## HMGCS2 (Hydroxymethylglutaryl-CoA synthase, mitochondrial) in Bos taurus

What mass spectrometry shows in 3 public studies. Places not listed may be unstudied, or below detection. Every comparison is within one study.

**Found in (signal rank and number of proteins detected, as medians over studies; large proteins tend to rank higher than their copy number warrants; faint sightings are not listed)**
rumen wall [#18 of 560 (1 study)]
liver [#22 of 720 (1 study)]
rumen epithelium [#150 of 3000 (1 study)]
cumulus cells [#750 of 2100 (1 study)]